# Equus caballus Poly [ADP-ribose] polymerase (PARP1)

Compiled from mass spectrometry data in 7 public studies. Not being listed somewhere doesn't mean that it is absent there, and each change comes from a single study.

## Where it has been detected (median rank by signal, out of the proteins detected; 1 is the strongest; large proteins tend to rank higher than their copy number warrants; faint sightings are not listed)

- articular cartilage [rank 600 of 3000 (1 study)]
- dental pulp [rank 350 of 880 (1 study)]
- superficial digital flexor tendon [rank 1000 of 4600 (1 study)]
- common digital extensor tendon [rank 1000 of 3800 (1 study)]
- deep digital flexor tendon [rank 1100 of 3900 (1 study)]
- endometrium [rank 790 of 2000 (1 study)]
- right ventricle [rank 1500 of 4600 (1 study)]
- left atrium [rank 1400 of 3800 (2 studies, 1100 to 1600)]
- left ventricle [rank 1500 of 4500 (1 study)]
- myofibroblasts [rank 1500 of 3200 (1 study)]
- right atrium [rank 1700 of 3900 (2 studies, 1700 to 1800)]